# Proteins in individual mature leaves of a healthy grapevine (Vitis vinifera) (1 to 230 of 2301)

Mature leaves were picked one by one from the lower part of a single grapevine, free of red blotch virus, in the grapevine virus collection in October. Each leaf was extracted separately and analysed by label-free shotgun proteomics, which shows how much the proteome varies between leaves of the same plant.

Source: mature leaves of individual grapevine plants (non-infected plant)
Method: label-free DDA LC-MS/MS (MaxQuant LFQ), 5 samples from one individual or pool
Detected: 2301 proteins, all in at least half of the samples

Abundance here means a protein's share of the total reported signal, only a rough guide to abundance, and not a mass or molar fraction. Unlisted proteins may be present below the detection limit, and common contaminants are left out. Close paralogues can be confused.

| symbol | description | share (%) |
| --- | --- | --- |
| rbcL | Ribulose bisphosphate carboxylase large chain | 15 |
| atpB | ATP synthase subunit beta, chloroplastic | 3 |
| VIT_12s0028g00320 | Chlorophyll a-b binding protein, chloroplastic | 2.8 |
| VIT_14s0068g00680 | Glyceraldehyde-3-phosphate dehydrogenase | 2.6 |
| psbC | Photosystem II CP43 reaction center protein | 2.5 |
| psbB | Photosystem II CP47 reaction center protein | 2.4 |
| VIT_17s0000g03690 | Ribulose bisphosphate carboxylase small chain | 2.4 |
| VITISV_027630 | 33 kDa subunit of oxygen evolving system of photosystem II | 2.4 |
| VIT_06s0004g05180 | Ribulose bisphosphate carboxylase/oxygenase activase, chloroplastic | 2.3 |
| psbP1 | 23 kDa subunit of oxygen evolving system of photosystem II | 2 |
| atpA | ATP synthase subunit alpha, chloroplastic | 2 |
| GS1-1 | Glutamine synthetase cytosolic isozyme 1 | 1.7 |
| VIT_19s0085g00380 | Phosphoglycerate kinase | 1.6 |
| VIT_16s0022g01440 | transketolase | 1.4 |
| VIT_03s0038g00670 | Fructose-bisphosphate aldolase | 1.3 |
| VITISV_010727 | Chlorophyll a-b binding protein, chloroplastic | 1.3 |
| psbD | Photosystem II D2 protein | 1.3 |
| VIT_10s0003g02890 | Chlorophyll a-b binding protein, chloroplastic | 1.3 |
| VIT_12s0057g00630 | Chlorophyll a-b binding protein, chloroplastic | 1.2 |
| VIT_18s0122g00960 | Glyceraldehyde-3-phosphate dehydrogenase | 1.1 |
| psaA | Photosystem I P700 chlorophyll a apoprotein A1 | 1.1 |
| psaB | Photosystem I P700 chlorophyll a apoprotein A2 | 1 |
| VIT_18s0001g00760 | Plastocyanin | 0.89 |
| VITISV_023565 | Chlorophyll a-b binding protein, chloroplastic | 0.83 |
| VIT_14s0066g01210 | Carbonic anhydrase | 0.81 |
| psbA | Photosystem II protein D1 | 0.72 |
| VIT_15s0024g00040 | Chlorophyll a-b binding protein, chloroplastic | 0.69 |
| VIT_12s0055g01110 | Chlorophyll a-b binding protein, chloroplastic | 0.69 |
| VIT_04s0023g00410 | Photosystem I reaction center subunit XI, chloroplastic | 0.68 |
| VIT_04s0023g03010 | Fructose-bisphosphate aldolase | 0.62 |
| Gox | (S)-2-hydroxy-acid oxidase | 0.59 |
| VIT_17s0000g09370 | Elongation factor Tu | 0.59 |
| VIT_17s0000g02900 | ATP synthase subunit beta | 0.59 |
| VIT_13s0019g03350 | Sedoheptulose-1,7-bisphosphatase, chloroplastic | 0.55 |
| petA | Cytochrome f | 0.54 |
| VITISV_032016 | Glycine cleavage system P protein | 0.53 |
| VIT_18s0001g02740 | Photosystem II 22 kDa protein, chloroplastic | 0.52 |
| VIT_10s0116g01740 | F-ATPase gamma subunit | 0.51 |
| VIT_17s0000g10430 | Glyceraldehyde-3-phosphate dehydrogenase | 0.5 |
| VIT_19s0015g01760 | Photosystem I reaction center subunit V, chloroplastic | 0.49 |
| VIT_05s0020g03180 | Photosystem I reaction center subunit II, chloroplastic | 0.49 |
| VIT_05s0020g02480 | Glutamine synthetase | 0.47 |
| VIT_14s0060g00820 | Chloroplast stem-loop binding protein of 41 kDa b, chloroplastic | 0.46 |
| VIT_00s0211g00120 | Serine hydroxymethyltransferase | 0.45 |
| VIT_04s0023g03510 | Ferredoxin--NADP reductase | 0.42 |
| VIT_18s0001g11710 | 33 kDa subunit of oxygen evolving system of photosystem II | 0.41 |
| VIT_02s0025g04270 | Thaumatin-like protein | 0.4 |
| VIT_02s0109g00080 | Phosphoribulokinase | 0.4 |
| VIT_07s0005g04920 | Photosystem I reaction center subunit IV B, chloroplastic | 0.37 |
| VIT_10s0116g01540 | Aminomethyltransferase | 0.37 |
| VIT_18s0001g06370 | Thylakoid lumenal 29 kDa protein, chloroplastic | 0.35 |
| VIT_17s0000g03310 | Stromal 70 kDa heat shock-related protein, chloroplastic | 0.35 |
| VIT_08s0007g05260 | glutamate synthase (ferredoxin) | 0.34 |
| VIT_08s0007g00840 | Ribulose bisphosphate carboxylase/oxygenase activase, chloroplastic | 0.34 |
| VIT_08s0007g02490 | thioredoxin-dependent peroxiredoxin | 0.34 |
| VIT_19s0027g00200 | Photosystem II 10 kDa polypeptide, chloroplastic | 0.34 |
| VIT_17s0000g06350 | Chlorophyll a-b binding protein, chloroplastic | 0.32 |
| VIT_06s0009g03740 | alanine--glyoxylate transaminase | 0.3 |
| VIT_06s0061g00270 | RuBisCO large subunit-binding protein subunit alpha, chloroplastic | 0.3 |
| VIT_06s0004g00240 | RuBisCO large subunit-binding protein subunit beta, chloroplastic | 0.29 |
| VIT_04s0044g00020 | Catalase | 0.28 |
| VITISV_039382 | Photosystem I reaction center subunit III | 0.28 |
| VITISV_012048 | Plastid lipid-associated protein/fibrillin conserved domain-containing protein | 0.28 |
| VIT_00s0225g00130 | Aminotransferase class I/classII large domain-containing protein | 0.27 |
| P93622 | Polyphenol oxidase | 0.27 |
| VIT_03s0088g01190 | Malate dehydrogenase | 0.25 |
| VIT_01s0127g00740 | NADPH-dependent alkenal/one oxidoreductase, chloroplastic | 0.25 |
| VIT_13s0019g01430 | Heat shock cognate 70 kDa protein | 0.24 |
| act1 | Uncharacterized protein | 0.24 |
| VIT_07s0005g02220 | Chlorophyll a-b binding protein, chloroplastic | 0.23 |
| atp1 | ATP synthase subunit alpha | 0.23 |
| VITISV_037833 | Carbonic anhydrase | 0.22 |
| PR10.2 | Pathogenesis-related protein 10 | 0.2 |
| VIT_03s0038g02510 | glycerate dehydrogenase | 0.2 |
| VIT_12s0028g01600 | AAA+ ATPase domain-containing protein | 0.2 |
| VIT_13s0019g02050 | Ribulose bisphosphate carboxylase/oxygenase activase, chloroplastic | 0.19 |
| VIT_18s0041g00430 | Patellin-5 | 0.19 |
| VIT_19s0027g00760 | Tr-type G domain-containing protein | 0.19 |
| VIT_06s0004g03240 | Elongation factor 1-alpha | 0.17 |
| VIT_05s0020g00380 | Dihydrolipoyl dehydrogenase | 0.17 |
| VIT_18s0122g01320 | Catalase | 0.17 |
| VIT_08s0007g01570 | fructose-bisphosphatase | 0.17 |
| VIT_06s0004g05230 | NAD(P)-binding domain-containing protein | 0.17 |
| VIT_03s0038g01780 | Triosephosphate isomerase, chloroplastic | 0.17 |
| VIT_13s0064g01050 | ADP/ATP translocase | 0.17 |
| VIT_14s0128g00050 | TPM domain-containing protein | 0.16 |
| VIT_00s0323g00080 | Elongation factor G, chloroplastic | 0.16 |
| VIT_19s0015g01720 | Fructose-bisphosphate aldolase | 0.16 |
| VIT_13s0019g04140 | Chlorophyll a-b binding protein, chloroplastic | 0.16 |
| VIT_19s0014g03850 | Cytochrome b6-f complex iron-sulfur subunit | 0.16 |
| VIT_07s0104g00510 | Chloroplast stem-loop binding protein of 41 kDa a, chloroplastic | 0.16 |
| VIT_19s0085g00370 | Phosphoglycerate kinase | 0.16 |
| VIT_18s0001g00190 | AAA+ ATPase domain-containing protein | 0.16 |
| VIT_08s0007g00530 | Uncharacterized protein, chloroplastic | 0.16 |
| GER6 | Uncharacterized protein | 0.16 |
| VIT_09s0002g04320 | Photosystem I reaction center subunit VI | 0.15 |
| VIT_19s0090g00460 | aconitate hydratase | 0.15 |
| SODCP | Superoxide dismutase [Cu-Zn], chloroplastic | 0.15 |
| VITISV_038357 | Glycine cleavage system H protein | 0.14 |
| VIT_17s0000g00340 | ATP-dependent Clp protease ATP-binding subunit ClpA-like CD4B, chloroplastic | 0.14 |
| VIT_00s0904g00010 | 16 kDa subunit of oxygen evolving system of photosystem II | 0.14 |
| petB | Cytochrome b6 | 0.14 |
| VIT_08s0007g03960 | phosphopyruvate hydratase | 0.13 |
| VIT_01s0010g03620 | Chlorophyll a-b binding protein, chloroplastic | 0.13 |
| VIT_17s0000g03620 | 20 kDa chaperonin, chloroplastic | 0.13 |
| VIT_19s0015g01090 | Uncharacterized protein | 0.13 |
| VIT_14s0066g00140 | RRM domain-containing protein | 0.12 |
| VIT_11s0016g03210 | NADP-dependent malic enzyme | 0.12 |
| VITISV_041523 | Triosephosphate isomerase, cytosolic | 0.12 |
| VIT_15s0021g01330 | Nucleoside diphosphate kinase | 0.12 |
| VITISV_041015 | PUM-HD domain-containing protein | 0.12 |
| VIT_07s0104g00610 | Glutamine synthetase | 0.12 |
| VIT_09s0002g00130 | Plasma membrane ATPase | 0.12 |
| VIT_04s0044g00710 | UTP--glucose-1-phosphate uridylyltransferase | 0.12 |
| VIT_17s0000g08070 | Aldehyde dehydrogenase ALDH2B4_V2 | 0.11 |
| g1 | glucan endo-1,3-beta-D-glucosidase | 0.11 |
| VIT_01s0011g02150 | Photosystem II stability/assembly factor | 0.11 |
| VIT_17s0000g04490 | Rhodanese domain-containing protein | 0.11 |
| VITISV_002805 | Plastid lipid-associated protein/fibrillin conserved domain-containing protein | 0.11 |
| VIT_06s0004g03550 | L-ascorbate peroxidase | 0.11 |
| VIT_13s0019g02490 | Cucumisin | 0.11 |
| psbE | Cytochrome b559 subunit alpha | 0.11 |
| VITISV_030009 | Thioredoxin M-type, chloroplastic | 0.11 |
| EFTS | Elongation factor Ts, mitochondrial | 0.11 |
| VITISV_027093 | Uncharacterized protein | 0.1 |
| VIT_05s0020g02310 | pyruvate, phosphate dikinase | 0.099 |
| VIT_10s0003g01000 | Malate dehydrogenase | 0.097 |
| VIT_13s0019g05250 | Malate dehydrogenase [NADP], chloroplastic | 0.096 |
| VITISV_033255 | Cysteine synthase | 0.095 |
| VIT_19s0014g03660 | Chlorophyll a-b binding protein, chloroplastic | 0.094 |
| VIT_14s0066g01410 | peptidylprolyl isomerase | 0.094 |
| VIT_03s0063g02610 | RRM domain-containing protein | 0.093 |
| VIT_14s0030g01900 | ribose-5-phosphate isomerase | 0.092 |
| VIT_15s0046g01090 | Rhodanese-like domain-containing protein 4, chloroplastic | 0.091 |
| PIP1 | Putative aquaporin | 0.089 |
| VITISV_039575 | galactinol--sucrose galactosyltransferase | 0.088 |
| VITISV_029979 | Cytosol aminopeptidase domain-containing protein | 0.087 |
| VIT_06s0061g00730 | Aquaporin TIP1-1 | 0.087 |
| VIT_07s0005g03360 | Malate dehydrogenase | 0.086 |
| VIT_18s0001g14400 | Peptidyl-prolyl cis-trans isomerase | 0.084 |
| VIT_12s0057g01480 | Glucose-1-phosphate adenylyltransferase | 0.083 |
| VIT_11s0016g00560 | Peroxiredoxin Q | 0.081 |
| VIT_19s0090g01490 | glycerophosphodiester phosphodiesterase | 0.081 |
| VIT_01s0010g00680 | Histidine kinase/HSP90-like ATPase domain-containing protein | 0.079 |
| PPO | Polyphenol oxidase | 0.078 |
| VIT_12s0028g02340 | Ketol-acid reductoisomerase | 0.078 |
| VITISV_005886 | (S)-2-hydroxy-acid oxidase | 0.076 |
| VIT_10s0003g00300 | Sugar phosphate transporter domain-containing protein | 0.076 |
| A5JPK7 | Monodehydroascorbate reductase | 0.073 |
| VIT_06s0080g00980 | Secoisolariciresinol dehydrogenase | 0.07 |
| VIT_11s0037g00070 | NADP-dependent glyceraldehyde-3-phosphate dehydrogenase | 0.069 |
| VIT_06s0004g04300 | Histone H2B | 0.069 |
| VIT_08s0007g03830 | Fructose-bisphosphate aldolase | 0.068 |
| VIT_18s0001g14450 | Ferredoxin--NADP reductase | 0.068 |
| VIT_02s0012g01250 | Mitochondrial carnitine/acylcarnitine carrier-like protein | 0.068 |
| VIT_04s0008g06040 | Aspartate aminotransferase | 0.067 |
| VIT_03s0063g00680 | Peptidase M16C associated domain-containing protein | 0.067 |
| VIT_08s0007g03970 | Type II peroxiredoxin E | 0.066 |
| VIT_17s0000g05680 | Band 7 domain-containing protein | 0.066 |
| VIT_09s0002g06760 | Phospholipase D | 0.066 |
| 2KGR | Glyoxylate/hydroxypyruvate/pyruvate reductase 2KGR | 0.066 |
| VIT_18s0001g02510 | Protein disulfide-isomerase | 0.066 |
| VIT_18s0001g09990 | Uncharacterized protein | 0.065 |
| VIT_14s0060g01280 | H+-pyrophosphatase | 0.065 |
| VIT_06s0004g00470 | Mitochondrial dicarboxylate/tricarboxylate transporter DTC | 0.064 |
| VIT_16s0039g02540 | PDZ domain-containing protein | 0.062 |
| VIT_11s0016g01920 | RNA helicase | 0.062 |
| VIT_03s0180g00070 | Cyclase-like protein 2 | 0.062 |
| PIP2-1 | Aquaporin | 0.06 |
| VIT_12s0035g00270 | Ferredoxin | 0.06 |
| VIT_05s0020g02880 | Glucose-1-phosphate adenylyltransferase | 0.059 |
| VIT_17s0000g00160 | glycine--tRNA ligase | 0.058 |
| VIT_15s0046g03570 | Short-chain dehydrogenase/reductase | 0.057 |
| VITISV_013813 | MPBQ/MBSQ family SAM-binding methyltransferase profile domain-containing protein | 0.056 |
| VIT_13s0064g00160 | Protein RETICULATA-related 4, chloroplastic | 0.056 |
| VIT_03s0038g04670 | NmrA-like domain-containing protein | 0.056 |
| VIT_05s0094g00820 | Rhodanese domain-containing protein | 0.055 |
| VIT_08s0007g06480 | Plastid lipid-associated protein/fibrillin conserved domain-containing protein | 0.055 |
| VIT_02s0025g03280 | Puromycin-sensitive aminopeptidase | 0.055 |
| VIT_11s0016g02870 | Complex III subunit II | 0.055 |
| VIT_01s0011g05370 | phosphoglucomutase (alpha-D-glucose-1,6-bisphosphate-dependent) | 0.054 |
| VIT_03s0097g00530 | Heat shock 70 kDa protein, mitochondrial | 0.054 |
| VIT_12s0059g01060 | Fatty acid hydroperoxide lyase 1 | 0.053 |
| VIT_18s0164g00030 | ATP synthase delta chain, chloroplastic | 0.052 |
| VIT_10s0003g01640 | NAD(P)-binding domain-containing protein | 0.052 |
| VIT_14s0066g01320 | Formate dehydrogenase, mitochondrial | 0.052 |
| VIT_16s0098g01780 | Starch synthase, chloroplastic/amyloplastic | 0.051 |
| VITISV_015673 | Glutamine synthetase | 0.051 |
| VIT_02s0025g04710 | PGR5-like protein 1A, chloroplastic | 0.05 |
| VIT_17s0000g06450 | ribulose-phosphate 3-epimerase | 0.049 |
| VIT_00s0181g00180 | Chlorophyll a-b binding protein, chloroplastic | 0.048 |
| VIT_06s0004g07730 | Protein TIC110, chloroplastic | 0.048 |
| VITISV_042594 | ATP synthase subunit b', chloroplastic | 0.047 |
| VIT_08s0032g00050 | AMP-dependent synthetase/ligase domain-containing protein | 0.047 |
| VIT_06s0004g01510 | Lipoxygenase | 0.046 |
| VIT_14s0060g01030 | Thioredoxin domain-containing protein | 0.046 |
| VIT_09s0018g01780 | ACT domain-containing protein ACR | 0.046 |
| VIT_08s0040g01760 | 31 kDa ribonucleoprotein, chloroplastic | 0.046 |
| VIT_10s0116g01210 | Aspartic proteinase A1 | 0.046 |
| VIT_05s0077g00950 | ATP citrate synthase | 0.045 |
| VIT_02s0025g02140 | Luminal-binding protein 5 | 0.045 |
| VIT_18s0072g00770 | Fructose-1,6-bisphosphatase, cytosolic | 0.045 |
| VIT_18s0001g14500 | Endoplasmin homolog | 0.045 |
| VIT_07s0129g00170 | Mitochondrial outer membrane protein porin 2 | 0.044 |
| VIT_18s0072g00970 | PDZ domain-containing protein | 0.044 |
| VIT_13s0019g04760 | Glycosyltransferase | 0.043 |
| psaC | Photosystem I iron-sulfur center | 0.043 |
| VIT_08s0007g04340 | Peptidylprolyl isomerase | 0.043 |
| VIT_04s0008g02460 | Plasma membrane ATPase | 0.042 |
| VIT_06s0009g01670 | FHA domain-containing protein | 0.042 |
| VIT_05s0051g00340 | Chaperonin CPN60-2, mitochondrial | 0.042 |
| grip58 | Nucleoside phosphorylase domain-containing protein | 0.041 |
| VIT_19s0014g02890 | Thioredoxin domain-containing protein | 0.041 |
| VIT_19s0014g00160 | Chlorophyll a-b binding protein, chloroplastic | 0.041 |
| VIT_08s0040g03200 | Large ribosomal subunit protein uL4 C-terminal domain-containing protein | 0.041 |
| VITISV_044129 | Aldehyde dehydrogenase | 0.041 |
| VIT_14s0066g00220 | Elongation factor Tu | 0.04 |
| atpF | ATP synthase subunit b, chloroplastic | 0.04 |
| VIT_07s0005g04400 | Photosystem II reaction center Psb28 protein | 0.04 |
| VIT_14s0108g01650 | mitochondrial processing peptidase | 0.04 |
| VIT_14s0108g00010 | Mitochondrial outer membrane protein porin of 34 kDa | 0.04 |
| VIT_08s0040g01480 | Cell division cycle protein 48-like | 0.04 |
| VIT_09s0002g02560 | 60S ribosomal protein L28-2 | 0.04 |
| GASR | Abscisic stress-ripening protein 2 | 0.039 |
| VIT_06s0004g06860 | Clathrin heavy chain | 0.039 |
| VIT_05s0029g00240 | Selenium-binding protein 1 | 0.038 |
| VITISV_009551 | Mitochondrial phosphate carrier protein 3, mitochondrial | 0.038 |
| VIT_05s0094g00780 | Cysteine synthase | 0.038 |
| VIT_06s0004g01160 | Formate--tetrahydrofolate ligase | 0.038 |
| VDE1 | Uncharacterized protein | 0.038 |

Photosynthetic proteins dominate: RuBisCO, chloroplast ATP synthase, photosystem II core proteins and many chlorophyll a-b binding proteins. Photosystem I reaction centre subunits and cytosolic glutamine synthetase also rank among the most abundant.